# PF3D7_0934500 – V-type proton ATPase subunit E, putative in Plasmodium falciparum

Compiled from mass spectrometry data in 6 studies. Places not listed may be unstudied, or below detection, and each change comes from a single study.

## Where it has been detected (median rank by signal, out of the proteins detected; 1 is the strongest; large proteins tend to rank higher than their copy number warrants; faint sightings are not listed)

stage V gametocytes	rank 74 of 2300 (1 study)
asexual blood stage (Plasmodium falciparum with Homo sapiens)	rank 220 of 5900 (1 study)
cultured cells	rank 420 of 3800 (2 studies, 280 to 550)
gametocytes	rank 510 of 4300 (1 study)
cultured cells (Plasmodium falciparum with Homo sapiens)	rank 550 of 2500 (1 study)

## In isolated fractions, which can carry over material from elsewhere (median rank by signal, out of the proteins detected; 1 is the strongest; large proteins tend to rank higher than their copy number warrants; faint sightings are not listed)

gametocytes, 25-35% sucrose fraction	rank 78 of 1600 (1 study)
gametocytes, 45-60% sucrose fraction	rank 170 of 1700 (1 study)
gametocytes, 35-45% sucrose fraction	rank 220 of 1700 (1 study)